## Metabolites in urine from premenopausal women in a high- and low-soy diet cross-over trial

Urine from premenopausal women who spent six months each on a high-soy and a low-soy diet was profiled by gas chromatography–mass spectrometry for primary metabolites. Gut bacteria in some people convert the soy isoflavone daidzein into O-desmethylangolensin (ODMA), and each sample was classed as coming from an ODMA producer or non-producer. This page pools all samples regardless of diet period or metabotype.

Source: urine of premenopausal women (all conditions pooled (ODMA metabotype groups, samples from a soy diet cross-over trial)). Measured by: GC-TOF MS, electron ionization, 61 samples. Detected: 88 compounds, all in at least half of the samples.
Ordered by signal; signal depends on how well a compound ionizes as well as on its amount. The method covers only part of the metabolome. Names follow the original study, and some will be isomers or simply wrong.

Urea
Phosphate
Citric acid
Uric acid
Dehydroascorbic acid
Pyroglutamic acid
p-Cresol
Erythritol
Pseudouridine
Glycerol
Glycine
Isothreonic acid
Lyxitol
UDP-glucuronic acid
Xylose
Isocitric acid
Tyrosine
Indoxyl sulfate
Fucose
Hexitol
Tagatose
3-(3-Hydroxyphenyl)-3-hydroxypropionic acid
Creatinine
Threitol
Diglycerol
Phenol
Levoglucosan
Sorbitol
Threonic acid
Benzoic acid
Aconitic acid
myo-Inositol
Glycerol 3-galactoside
Glycolic acid
Quinic acid
Alanine
2-Deoxytetronic acid
4-Hydroxyphenylacetic acid
Xylulose
Galactose
Indole-3-acetic acid
Ribitol
Ribose
Xylitol
Succinic acid
Ribonic acid
2,3-Dihydroxybutanoic acid
Sucrose
Uracil
Galactonic acid
Tryptophan
Adipic acid
Lactic acid
Lysine
Glyceric acid
Gluconic acid
p-Tolyl glucuronide
N-Carbamoylglutamic acid
N-Acetylaspartic acid
Deoxypentitol
5-Hydroxyindoleacetic acid
4-Hydroxyhippuric acid
Ascorbic acid
Hypoxanthine
Xanthine
Pyrogallol
Hexuronic acid
Fumaric acid
Pinitol
Catechol
2-Hydroxyglutaric acid
3,4-Dihydroxyhydrocinnamic acid
4-Hydroxybenzoic acid
Fructose
Glucaric acid
N-Acetylhexosamine
N-Acetylmannosamine
Glycerol 3-phosphate
Glucose
3-Hydroxyphenylacetic acid
Gluconic acid lactone
3-Hydroxy-3-methylglutaric acid
Malic acid
Tartaric acid
2-Oxoglutaric acid
Erythrono-1,4-lactone
Oxalic acid
Threonine

Urea, phosphate, citric acid and uric acid lead the list, as expected for urine. Several gut microbial co-metabolites rank high, including p-cresol, indoxyl sulfate, 3-(3-hydroxyphenyl)-3-hydroxypropionic acid and 4-hydroxyphenylacetic acid, alongside diet-derived compounds such as quinic acid and pinitol. Creatinine ranks lower than its usual urinary abundance would suggest, likely because of how it responds in this method.